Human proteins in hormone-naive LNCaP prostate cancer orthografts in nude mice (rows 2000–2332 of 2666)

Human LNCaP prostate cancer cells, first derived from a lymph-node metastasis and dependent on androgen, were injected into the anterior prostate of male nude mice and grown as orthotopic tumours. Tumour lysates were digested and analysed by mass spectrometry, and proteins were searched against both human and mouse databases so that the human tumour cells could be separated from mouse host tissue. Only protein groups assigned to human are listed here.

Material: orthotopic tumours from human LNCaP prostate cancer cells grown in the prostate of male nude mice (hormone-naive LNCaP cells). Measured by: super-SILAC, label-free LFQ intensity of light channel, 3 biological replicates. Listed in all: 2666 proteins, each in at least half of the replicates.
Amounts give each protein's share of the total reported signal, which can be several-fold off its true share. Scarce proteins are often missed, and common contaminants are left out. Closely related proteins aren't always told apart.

* PNKP, Bifunctional polynucleotide phosphatase/kinase | 50 ppm
* COPS4, COP9 signalosome complex subunit 4 | 50 ppm, seen in 2 of 3
* GCSH, Glycine cleavage system H protein, mitochondrial | 50 ppm, seen in 2 of 3
* COMMD5, COMM domain-containing protein 5 | 50 ppm, seen in 2 of 3
* UBXN7, UBX domain-containing protein 7 | 50 ppm, seen in 2 of 3
* IST1, IST1 homolog | 50 ppm, seen in 2 of 3
* PIN1, Peptidyl-prolyl cis-trans isomerase NIMA-interacting 1 | 50 ppm
* DCUN1D5, DCN1-like protein 5 | 50 ppm
* ARL2, ADP-ribosylation factor-like protein 2 | 50 ppm, seen in 2 of 3
* TSSC4, U5 small nuclear ribonucleoprotein TSSC4 | 50 ppm
* RIPK1, Receptor-interacting serine/threonine-protein kinase 1 | 50 ppm
* SNAP23, Synaptosomal-associated protein 23 | 50 ppm
* PSMA6, Proteasome subunit alpha type-6 | 50 ppm, seen in 2 of 3
* CTSZ, Cathepsin Z | 50 ppm
* KLC4, Kinesin light chain 4 | 49 ppm
* ACYP1, Acylphosphatase-1 | 49 ppm
* BPTF, Nucleosome-remodeling factor subunit BPTF | 49 ppm
* SCYL2, SCY1-like protein 2 | 49 ppm
* THOC6, THO complex subunit 6 | 49 ppm, seen in 2 of 3
* VIRMA, Protein virilizer homolog | 49 ppm
* RPS19BP1, Active regulator of SIRT1 | 49 ppm, seen in 2 of 3
* STT3B, Dolichyl-diphosphooligosaccharide--protein glycosyltransferase subunit STT3B | 49 ppm, seen in 2 of 3
* MRPL51, Large ribosomal subunit protein mL51 | 49 ppm, seen in 2 of 3
* TMEM30A, Cell cycle control protein 50A | 49 ppm
* ATE1, Arginyl-tRNA--protein transferase 1 | 49 ppm
* PLS3, Plastin-3 | 48 ppm, seen in 2 of 3
* INF2, Inverted formin-2 | 48 ppm
* CAMSAP3, Calmodulin-regulated spectrin-associated protein 3 | 48 ppm
* BCL2L13, Bcl-2-like protein 13 | 48 ppm
* SCAF11, Protein SCAF11 | 48 ppm
* CELF1, CUGBP Elav-like family member 1 | 48 ppm
* ZMYM2, Zinc finger MYM-type protein 2 | 48 ppm
* SRBD1, S1 RNA-binding domain-containing protein 1 | 48 ppm, seen in 2 of 3
* RIF1, Telomere-associated protein RIF1 | 48 ppm
* DFFB, DNA fragmentation factor subunit beta | 48 ppm
* DNTTIP1, Deoxynucleotidyltransferase terminal-interacting protein 1 | 48 ppm
* PPP1R7, Protein phosphatase 1 regulatory subunit 7 | 48 ppm, seen in 2 of 3
* LANCL2, LanC-like protein 2 | 48 ppm, seen in 2 of 3
* SH2D4A, SH2 domain-containing protein 4A | 48 ppm
* EXOG, Nuclease EXOG, mitochondrial | 48 ppm
* DNAJC2, DnaJ homolog subfamily C member 2 | 48 ppm, seen in 2 of 3
* QTRT1, Queuine tRNA-ribosyltransferase catalytic subunit 1 | 47 ppm, seen in 2 of 3
* USP47, Ubiquitin carboxyl-terminal hydrolase 47 | 47 ppm
* TBCC, Tubulin-specific chaperone C | 47 ppm
* TMEM43, Transmembrane protein 43 | 47 ppm, seen in 2 of 3
* RABEP1, Rab GTPase-binding effector protein 1 | 47 ppm
* MFF, Mitochondrial fission factor | 47 ppm, seen in 2 of 3
* THOC5, THO complex subunit 5 | 47 ppm
* MVB12A, Multivesicular body subunit 12A | 47 ppm, seen in 2 of 3
* ORC2, Origin recognition complex subunit 2 | 47 ppm
* CSTF2, Cleavage stimulation factor subunit 2 | 47 ppm
* ADRM1, Proteasomal ubiquitin receptor ADRM1 | 47 ppm, seen in 2 of 3
* TREX1, Three-prime repair exonuclease 1 | 47 ppm, seen in 2 of 3
* ZC3H18, Zinc finger CCCH domain-containing protein 18 | 47 ppm
* AFG2A, ATPase family gene 2 protein homolog A | 47 ppm
* NCEH1, Neutral cholesterol ester hydrolase 1 | 47 ppm, seen in 2 of 3
* RBM4, RNA-binding protein 4 | 47 ppm, seen in 2 of 3
* CHCHD4, Mitochondrial intermembrane space import and assembly protein 40 | 47 ppm
* STAT2, Signal transducer and activator of transcription 2 | 47 ppm, seen in 2 of 3
* RNF40, E3 ubiquitin-protein ligase BRE1B | 46 ppm
* STX4, Syntaxin-4 | 46 ppm
* UNC119B, Protein unc-119 homolog B | 46 ppm, seen in 2 of 3
* UBAP2, Ubiquitin-associated protein 2 | 46 ppm, seen in 2 of 3
* COQ3, Ubiquinone biosynthesis O-methyltransferase, mitochondrial | 46 ppm, seen in 2 of 3
* EXOC7, Exocyst complex component 7 | 46 ppm
* PKP2, Plakophilin-2 | 46 ppm
* DIAPH2, Protein diaphanous homolog 2 | 46 ppm
* TBC1D23, TBC1 domain family member 23 | 46 ppm, seen in 2 of 3
* HIP1, Huntingtin-interacting protein 1 | 46 ppm
* SNX4, Sorting nexin-4 | 46 ppm
* FAM234A, Protein FAM234A | 46 ppm
* LASP1, LIM and SH3 domain protein 1 | 46 ppm, seen in 2 of 3
* XPC, DNA repair protein complementing XP-C cells | 46 ppm, seen in 2 of 3
* PEX5, Peroxisomal targeting signal 1 receptor | 46 ppm
* EIF2B1, Translation initiation factor eIF2B subunit alpha | 46 ppm
* HMGN5, High mobility group nucleosome-binding domain-containing protein 5 | 45 ppm
* PDLIM1, PDZ and LIM domain protein 1 | 45 ppm
* DCAF11, DDB1- and CUL4-associated factor 11 | 45 ppm, seen in 2 of 3
* ASCC3, Activating signal cointegrator 1 complex subunit 3 | 45 ppm, seen in 2 of 3
* MAGED2, Melanoma-associated antigen D2 | 45 ppm
* RAB21, Ras-related protein Rab-21 | 45 ppm, seen in 2 of 3
* ARHGEF1, Rho guanine nucleotide exchange factor 1 | 45 ppm
* EDC3, Enhancer of mRNA-decapping protein 3 | 45 ppm, seen in 2 of 3
* MYO19, Unconventional myosin-XIX | 45 ppm
* COQ8B, Atypical kinase COQ8B, mitochondrial | 45 ppm
* PLPBP, Pyridoxal phosphate homeostasis protein | 44 ppm
* ACSS2, Acetyl-coenzyme A synthetase, cytoplasmic | 44 ppm, seen in 2 of 3
* SLC12A7, Solute carrier family 12 member 7 | 44 ppm, seen in 2 of 3
* PNN, Pinin | 44 ppm
* CARD19, Caspase recruitment domain-containing protein 19 | 44 ppm, seen in 2 of 3
* NELFCD, Negative elongation factor C/D | 44 ppm
* ACSL5, Long-chain-fatty-acid--CoA ligase 5 | 44 ppm
* RALA, Ras-related protein Ral-A | 44 ppm, seen in 2 of 3
* ANKHD1, Ankyrin repeat and KH domain-containing protein 1 | 44 ppm
* VMA12, Vacuolar ATPase assembly protein VMA12 | 44 ppm
* BAD, Bcl2-associated agonist of cell death | 44 ppm
* FAM91A1, Protein FAM91A1 | 44 ppm, seen in 2 of 3
* B4DQZ7, cDNA FLJ50838, highly similar to Apoptotic chromatin condensation inducer in thenucleus | 44 ppm
* DCP1A, mRNA-decapping enzyme 1A | 43 ppm, seen in 2 of 3
* TOR1A, Torsin-1A | 43 ppm, seen in 2 of 3
* HDGF, Hepatoma-derived growth factor | 43 ppm, seen in 2 of 3
* DNAJB12, DnaJ homolog subfamily B member 12 | 43 ppm
* PNPLA2, Patatin-like phospholipase domain-containing protein 2 | 43 ppm
* PPFIA1, Liprin-alpha-1 | 43 ppm
* TIMM21, Mitochondrial import inner membrane translocase subunit Tim21 | 43 ppm
* XPO7, Exportin-7 | 43 ppm, seen in 2 of 3
* NOTCH3, Neurogenic locus notch homolog protein 3 | 43 ppm
* TMF1, TATA element modulatory factor | 43 ppm
* COQ6, Ubiquinone biosynthesis monooxygenase COQ6, mitochondrial | 43 ppm
* TRIM26, Tripartite motif-containing protein 26 | 43 ppm
* SRPK1, SRSF protein kinase 1 | 43 ppm
* IRF2BPL, Probable E3 ubiquitin-protein ligase IRF2BPL | 43 ppm, seen in 2 of 3
* TUBGCP3, Gamma-tubulin complex component 3 | 42 ppm, seen in 2 of 3
* GON7, EKC/KEOPS complex subunit GON7 | 42 ppm
* RPL26L1, Ribosomal protein uL24-like | 42 ppm, seen in 2 of 3
* KIF4A, Chromosome-associated kinesin KIF4A | 42 ppm
* PEX19, Peroxisomal biogenesis factor 19 | 42 ppm
* EHMT2, Histone-lysine N-methyltransferase EHMT2 | 42 ppm
* BAG6, Large proline-rich protein BAG6 | 42 ppm, seen in 2 of 3
* BCKDHB, 2-oxoisovalerate dehydrogenase subunit beta, mitochondrial | 42 ppm
* ARHGEF7, Rho guanine nucleotide exchange factor 7 | 42 ppm
* ACBD5, Acyl-CoA-binding domain-containing protein 5 | 42 ppm
* GOLIM4, Golgi integral membrane protein 4 | 42 ppm
* KLC2, Kinesin light chain 2 | 42 ppm
* NOP9, Nucleolar protein 9 | 42 ppm, seen in 2 of 3
* WASF2, Actin-binding protein WASF2 | 42 ppm, seen in 2 of 3
* HUS1, Checkpoint protein HUS1 | 42 ppm, seen in 2 of 3
* TTC27, Tetratricopeptide repeat protein 27 | 42 ppm, seen in 2 of 3
* SDC1, Syndecan-1 | 42 ppm
* HDDC3, Guanosine-3',5'-bis(diphosphate) 3'-pyrophosphohydrolase MESH1 | 42 ppm
* DUS1L, tRNA-dihydrouridine(16/17) synthase [NAD(P)(+)]-like | 42 ppm, seen in 2 of 3
* PARS2, Probable proline--tRNA ligase, mitochondrial | 42 ppm, seen in 2 of 3
* MTERF3, Transcription termination factor 3, mitochondrial | 42 ppm
* FAM98C, Protein FAM98C | 42 ppm
* CAMLG, Guided entry of tail-anchored proteins factor CAMLG | 42 ppm
* TSR2, Pre-rRNA-processing protein TSR2 homolog | 41 ppm
* PATJ, InaD-like protein | 41 ppm
* SUN1, SUN domain-containing protein 1 | 41 ppm
* PRCC, Proline-rich protein PRCC | 41 ppm
* THEM4, Acyl-coenzyme A thioesterase THEM4 | 41 ppm, seen in 2 of 3
* NDUFAF3, NADH dehydrogenase [ubiquinone] 1 alpha subcomplex assembly factor 3 | 41 ppm, seen in 2 of 3
* FOXA1, Hepatocyte nuclear factor 3-alpha | 41 ppm
* NGDN, Neuroguidin | 41 ppm
* CENPB, Major centromere autoantigen B | 41 ppm
* SPAG5, Sperm-associated antigen 5 | 41 ppm
* MED27, Mediator of RNA polymerase II transcription subunit 27 | 41 ppm
* CHD4, Chromodomain-helicase-DNA-binding protein 4 | 41 ppm, seen in 2 of 3
* ENPP4, Bis(5'-adenosyl)-triphosphatase ENPP4 | 40 ppm
* PRIM1, DNA primase small subunit | 40 ppm, seen in 2 of 3
* AKAP17A, A-kinase anchor protein 17A | 40 ppm
* RAD21, Double-strand-break repair protein rad21 homolog | 40 ppm, seen in 2 of 3
* FAHD2A/FAHD2B, Oxaloacetate tautomerase FAHD2A, mitochondrial | 40 ppm
* CCDC93, Coiled-coil domain-containing protein 93 | 40 ppm
* HECTD1, E3 ubiquitin-protein ligase HECTD1 | 40 ppm, seen in 2 of 3
* POLR3C, DNA-directed RNA polymerase III subunit RPC3 | 40 ppm
* RABGAP1, Rab GTPase-activating protein 1 | 40 ppm
* CFAP298, Cilia- and flagella-associated protein 298 | 40 ppm
* GYS1, Glycogen [starch] synthase, muscle | 40 ppm
* SEC24B, Protein transport protein Sec24B | 40 ppm
* NCBP3, Nuclear cap-binding protein subunit 3 | 40 ppm
* CUL5, Cullin-5 | 40 ppm
* C3orf38, Uncharacterized protein C3orf38 | 40 ppm, seen in 2 of 3
* NACC1, Nucleus accumbens-associated protein 1 | 40 ppm, seen in 2 of 3
* GLG1, Golgi apparatus protein 1 | 40 ppm, seen in 2 of 3
* LZTFL1, Leucine zipper transcription factor-like protein 1 | 40 ppm
* PDPR, Pyruvate dehydrogenase phosphatase regulatory subunit, mitochondrial | 40 ppm
* MTA1, Metastasis-associated protein MTA1 | 40 ppm
* BMS1, Ribosome biogenesis protein BMS1 homolog | 40 ppm
* CIB1, Calcium and integrin-binding protein 1 | 40 ppm
* DOCK7, Dedicator of cytokinesis protein 7 | 40 ppm, seen in 2 of 3
* SLAIN2, SLAIN motif-containing protein 2 | 40 ppm, seen in 2 of 3
* MTG1, Mitochondrial ribosome-associated GTPase 1 | 39 ppm
* PEX16, Peroxisomal membrane protein PEX16 | 39 ppm
* ABCF2, ATP-binding cassette sub-family F member 2 | 39 ppm
* ZNF346, Zinc finger protein 346 | 39 ppm, seen in 2 of 3
* RNF214, RING finger protein 214 | 39 ppm
* TRIP4, Activating signal cointegrator 1 | 39 ppm, seen in 2 of 3
* RPS6KB2, Ribosomal protein S6 kinase beta-2 | 39 ppm
* DYNLT1, Dynein light chain Tctex-type 1 | 39 ppm, seen in 2 of 3
* HSF1, Heat shock factor protein 1 | 39 ppm
* TOM1L2, TOM1-like protein 2 | 39 ppm
* MRTFB, Myocardin-related transcription factor B | 39 ppm
* CHMP6, Charged multivesicular body protein 6 | 39 ppm
* USP7, Ubiquitin carboxyl-terminal hydrolase 7 | 39 ppm, seen in 2 of 3
* ATP5PF, ATP synthase peripheral stalk subunit F6, mitochondrial | 39 ppm, seen in 2 of 3
* GRHL2, Grainyhead-like protein 2 homolog | 39 ppm
* TNPO2, Transportin-2 | 39 ppm
* NLRX1, NLR family member X1 | 39 ppm, seen in 2 of 3
* GGPS1, Geranylgeranyl pyrophosphate synthase | 39 ppm
* VAC14, Protein VAC14 homolog | 38 ppm, seen in 2 of 3
* CHAF1A, Chromatin assembly factor 1 subunit A | 38 ppm
* VPS13C, Intermembrane lipid transfer protein VPS13C | 38 ppm
* METTL1, tRNA (guanine-N(7)-)-methyltransferase | 38 ppm, seen in 2 of 3
* PPP1R14B, Protein phosphatase 1 regulatory subunit 14B | 38 ppm
* MTX3, Metaxin-3 | 38 ppm, seen in 2 of 3
* AP1G2, AP-1 complex subunit gamma-like 2 | 38 ppm
* HEATR1, HEAT repeat-containing protein 1 | 38 ppm
* MED4, Mediator of RNA polymerase II transcription subunit 4 | 38 ppm
* BOD1L1, Biorientation of chromosomes in cell division protein 1-like 1 | 38 ppm
* PDCD2L, Programmed cell death protein 2-like | 38 ppm, seen in 2 of 3
* APPL1, DCC-interacting protein 13-alpha | 38 ppm
* SLC25A16, Solute carrier family 25 member 16 | 38 ppm
* WIPF2, WAS/WASL-interacting protein family member 2 | 38 ppm, seen in 2 of 3
* UFC1, Ubiquitin-fold modifier-conjugating enzyme 1 | 38 ppm, seen in 2 of 3
* DTNB, Dystrobrevin beta | 38 ppm, seen in 2 of 3
* NME7, Nucleoside diphosphate kinase homolog 7 | 38 ppm, seen in 2 of 3
* ZNF428, Zinc finger protein 428 | 38 ppm
* PRRC2B, Protein PRRC2B | 38 ppm
* NADSYN1, Glutamine-dependent NAD(+) synthetase | 38 ppm
* TIMM29, Mitochondrial import inner membrane translocase subunit Tim29 | 38 ppm, seen in 2 of 3
* NCOR2, Nuclear receptor corepressor 2 | 37 ppm, seen in 2 of 3
* SUPT7L, STAGA complex 65 subunit gamma | 37 ppm, seen in 2 of 3
* VPS50, Syndetin | 37 ppm, seen in 2 of 3
* TBC1D9B, TBC1 domain family member 9B | 37 ppm, seen in 2 of 3
* DHRS2, Dehydrogenase/reductase SDR family member 2, mitochondrial | 37 ppm
* CEP43, Centrosomal protein 43 | 37 ppm
* AFTPH, Aftiphilin | 37 ppm
* ARHGEF2, Rho guanine nucleotide exchange factor 2 | 37 ppm
* CLINT1, Clathrin interactor 1 | 37 ppm, seen in 2 of 3
* PPP2R1B, Serine/threonine-protein phosphatase 2A 65 kDa regulatory subunit A beta isoform | 37 ppm
* ZC2HC1A, Zinc finger C2HC domain-containing protein 1A | 37 ppm
* CEP131, Centrosomal protein of 131 kDa | 37 ppm, seen in 2 of 3
* FAM136A, Protein FAM136A | 36 ppm
* ANAPC2, Anaphase-promoting complex subunit 2 | 36 ppm
* MTMR1, Phosphatidylinositol-3-phosphate phosphatase MTMR1 | 36 ppm, seen in 2 of 3
* CHMP4C, Charged multivesicular body protein 4c | 36 ppm
* LIG1, DNA ligase 1 | 36 ppm, seen in 2 of 3
* TACC1, Transforming acidic coiled-coil-containing protein 1 | 36 ppm
* PACSIN1, Protein kinase C and casein kinase substrate in neurons protein 1 | 36 ppm
* MAD1L1, Mitotic spindle assembly checkpoint protein MAD1 | 36 ppm
* RDH13, Retinol dehydrogenase 13 | 36 ppm
* ERAL1, GTPase Era, mitochondrial | 36 ppm, seen in 2 of 3
* UVSSA, UV-stimulated scaffold protein A | 36 ppm
* ITPK1, Inositol-tetrakisphosphate 1-kinase | 36 ppm
* ARID1A, AT-rich interactive domain-containing protein 1A | 36 ppm
* ELOA, Elongin-A | 36 ppm
* MPG, DNA-3-methyladenine glycosylase | 36 ppm, seen in 2 of 3
* OSGEPL1, tRNA N6-adenosine threonylcarbamoyltransferase, mitochondrial | 35 ppm, seen in 2 of 3
* CMC1, COX assembly mitochondrial protein homolog | 35 ppm, seen in 2 of 3
* KRI1, Protein KRI1 homolog | 35 ppm, seen in 2 of 3
* TSEN15, tRNA-splicing endonuclease subunit Sen15 | 35 ppm
* BAG1, BAG family molecular chaperone regulator 1 | 35 ppm
* RSF1, Remodeling and spacing factor 1 | 35 ppm, seen in 2 of 3
* DCAKD, Dephospho-CoA kinase domain-containing protein | 35 ppm, seen in 2 of 3
* ADGRG6, Adhesion G-protein coupled receptor G6 | 35 ppm, seen in 2 of 3
* MRPL52, Large ribosomal subunit protein mL52 | 35 ppm, seen in 2 of 3
* MAVS, Mitochondrial antiviral-signaling protein | 35 ppm
* MTHFR, Methylenetetrahydrofolate reductase (NADPH) | 35 ppm
* NUB1, NEDD8 ultimate buster 1 | 35 ppm, seen in 2 of 3
* AASS, Alpha-aminoadipic semialdehyde synthase, mitochondrial | 35 ppm
* COA7, Cytochrome c oxidase assembly factor 7 | 35 ppm
* CLSTN1, Calsyntenin-1 | 35 ppm, seen in 2 of 3
* UTP3, Something about silencing protein 10 | 35 ppm, seen in 2 of 3
* PEX14, Peroxisomal membrane protein PEX14 | 35 ppm
* HIRIP3, HIRA-interacting protein 3 | 35 ppm
* HMMR, Hyaluronan mediated motility receptor | 35 ppm
* LCMT1, Leucine carboxyl methyltransferase 1 | 35 ppm, seen in 2 of 3
* MAPK13, Mitogen-activated protein kinase 13 | 34 ppm, seen in 2 of 3
* CLDN3, Claudin-3 | 34 ppm, seen in 2 of 3
* TJP3, Tight junction protein ZO-3 | 34 ppm
* ARHGAP18, Rho GTPase-activating protein 18 | 34 ppm
* PARG, Poly(ADP-ribose) glycohydrolase | 34 ppm
* C5orf22, UPF0489 protein C5orf22 | 34 ppm
* EXOC1, Exocyst complex component 1 | 34 ppm
* ARID2, AT-rich interactive domain-containing protein 2 | 34 ppm, seen in 2 of 3
* SMAP2, Stromal membrane-associated protein 2 | 34 ppm, seen in 2 of 3
* NCAPG2, Condensin-2 complex subunit G2 | 33 ppm
* CRLF3, Cytokine receptor-like factor 3 | 33 ppm
* MCCC1, Methylcrotonoyl-CoA carboxylase subunit alpha, mitochondrial | 33 ppm
* TOMM22, Mitochondrial import receptor subunit TOM22 homolog | 33 ppm, seen in 2 of 3
* PCMT1, Protein-L-isoaspartate(D-aspartate) O-methyltransferase | 33 ppm, seen in 2 of 3
* PMF1, Polyamine-modulated factor 1 | 33 ppm, seen in 2 of 3
* SOAT1, Sterol O-acyltransferase 1 | 33 ppm, seen in 2 of 3
* PNPLA8, Calcium-independent phospholipase A2-gamma | 33 ppm, seen in 2 of 3
* ARHGEF12, Rho guanine nucleotide exchange factor 12 | 33 ppm
* PHC3, Polyhomeotic-like protein 3 | 33 ppm, seen in 2 of 3
* EXOC3, Exocyst complex component 3 | 33 ppm, seen in 2 of 3
* ACOT8, Acyl-coenzyme A thioesterase 8 | 33 ppm, seen in 2 of 3
* IGF2BP3, Insulin-like growth factor 2 mRNA-binding protein 3 | 33 ppm
* NEIL2, Endonuclease 8-like 2 | 33 ppm, seen in 2 of 3
* VPS11, Vacuolar protein sorting-associated protein 11 homolog | 33 ppm
* UBQLN4, Ubiquilin-4 | 33 ppm, seen in 2 of 3
* RAD17, Cell cycle checkpoint protein RAD17 | 33 ppm, seen in 2 of 3
* METTL3, N(6)-adenosine-methyltransferase catalytic subunit METTL3 | 33 ppm
* EPN1, Epsin-1 | 33 ppm
* CTNNAL1, Alpha-catulin | 33 ppm
* METTL16, RNA N(6)-adenosine-methyltransferase METTL16 | 32 ppm, seen in 2 of 3
* RIC8A, Chaperone Ric-8A | 32 ppm, seen in 2 of 3
* DDX31, ATP-dependent DNA helicase DDX31 | 32 ppm, seen in 2 of 3
* VIPAS39, Spermatogenesis-defective protein 39 homolog | 32 ppm
* CASP3, Caspase-3 | 32 ppm
* TES, Testin | 32 ppm, seen in 2 of 3
* POLD3, DNA polymerase delta subunit 3 | 32 ppm
* NDUFB7, NADH dehydrogenase [ubiquinone] 1 beta subcomplex subunit 7 | 32 ppm
* DDAH2, Putative hydrolase DDAH2 | 32 ppm
* MRPS24, Small ribosomal subunit protein uS3m | 32 ppm
* ARK2N, Protein ARK2N | 32 ppm
* DBN1, Drebrin | 32 ppm, seen in 2 of 3
* SGTB, Small glutamine-rich tetratricopeptide repeat-containing protein beta | 31 ppm, seen in 2 of 3
* ANKRD16, Ankyrin repeat domain-containing protein 16 | 31 ppm, seen in 2 of 3
* POLG2, DNA polymerase subunit gamma-2 | 31 ppm
* YIPF2, Protein YIPF2 | 31 ppm
* TEFM, Transcription elongation factor, mitochondrial | 31 ppm, seen in 2 of 3
* UBXN4, UBX domain-containing protein 4 | 31 ppm, seen in 2 of 3
* PACSIN3, Protein kinase C and casein kinase substrate in neurons protein 3 | 31 ppm, seen in 2 of 3
* GMFB, Glia maturation factor beta | 31 ppm, seen in 2 of 3
* PLCB4, 1-phosphatidylinositol 4,5-bisphosphate phosphodiesterase beta-4 | 31 ppm, seen in 2 of 3
* ZFYVE16, Zinc finger FYVE domain-containing protein 16 | 31 ppm, seen in 2 of 3
* WASHC4, WASH complex subunit 4 | 31 ppm, seen in 2 of 3
* MTERF4, Transcription termination factor 4, mitochondrial | 31 ppm, seen in 2 of 3
* TSEN54, tRNA-splicing endonuclease subunit Sen54 | 31 ppm, seen in 2 of 3
* SNX8, Sorting nexin-8 | 31 ppm
* TCEAL4, Transcription elongation factor A protein-like 4 | 30 ppm
* MYH14, Myosin-14 | 30 ppm
* GATD1, Glutamine amidotransferase-like class 1 domain-containing protein 1 | 30 ppm, seen in 2 of 3
* NUDCD3, NudC domain-containing protein 3 | 30 ppm
* ODR4, Protein odr-4 homolog | 30 ppm
* PLS1, Plastin-1 | 30 ppm
* DPYSL2, Dihydropyrimidinase-related protein 2 | 30 ppm
* RAB8B, Ras-related protein Rab-8B | 30 ppm, seen in 2 of 3
* TXNDC9, Thioredoxin domain-containing protein 9 | 30 ppm
* PRPS2, Ribose-phosphate pyrophosphokinase 2 | 30 ppm, seen in 2 of 3
* GPSM1, G-protein-signaling modulator 1 | 30 ppm
* EHD1, EH domain-containing protein 1 | 30 ppm
* MAP7D1, MAP7 domain-containing protein 1 | 30 ppm, seen in 2 of 3
* RPIA, Ribose-5-phosphate isomerase | 30 ppm, seen in 2 of 3
* HDHD2, Haloacid dehalogenase-like hydrolase domain-containing protein 2 | 29 ppm
* PYGL, Glycogen phosphorylase, liver form | 29 ppm
* DDX52, Probable ATP-dependent RNA helicase DDX52 | 29 ppm
* SMYD5, Protein-lysine N-trimethyltransferase SMYD5 | 29 ppm, seen in 2 of 3
* MORC2, ATPase MORC2 | 29 ppm, seen in 2 of 3
* DDX50, ATP-dependent RNA helicase DDX50 | 29 ppm, seen in 2 of 3
* ASL, Argininosuccinate lyase | 29 ppm, seen in 2 of 3